== H1.5 linker histone, cluster member (H1-5) in Macaca mulatta ==

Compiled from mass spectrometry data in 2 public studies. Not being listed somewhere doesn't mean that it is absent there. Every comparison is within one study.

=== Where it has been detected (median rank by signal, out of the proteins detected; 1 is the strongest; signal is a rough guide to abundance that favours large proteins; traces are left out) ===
thymus | #15 of 6800 (1 study)
spleen | #38 of 6400 (1 study)
duodenum | #65 of 5900 (1 study)
cecum | #84 of 6500 (1 study)
ileocecum | #79 of 5300 (1 study)
skin of back | #100 of 5300 (1 study)
stomach | #130 of 6600 (1 study)
facial skin | #100 of 3400 (1 study)
fallopian tube | #160 of 6400 (1 study)
uterus | #190 of 4800 (1 study)
ovary | #190 of 4400 (1 study)
lung | #410 of 6200 (1 study)
carotid artery | #830 of 4500 (1 study)
femoral artery | #770 of 3500 (1 study)
femoral vein | #780 of 3300 (1 study)
aortic arch | #960 of 4800 (1 study)
thyroid gland | #1300 of 5000 (1 study)
adrenal gland | #1600 of 7100 (1 study)
liver | #1700 of 4900 (1 study)
pancreas | #1900 of 5300 (1 study)
heart | #2000 of 3300 (1 study)
kidney | #3600 of 5900 (1 study)
pituitary gland | #4100 of 7200 (1 study)

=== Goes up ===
gestation day 110 vs day 85, in albumin-depleted amniotic fluid from pregnant rhesus macaques: 2× (n=7)
gestation day 135 vs day 85, in albumin-depleted amniotic fluid from pregnant rhesus macaques: 1.7× (n=7)

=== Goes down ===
elderly (23-27 years) vs juvenile (3 years), in ovary of female rhesus macaques: 9.1× (n=4)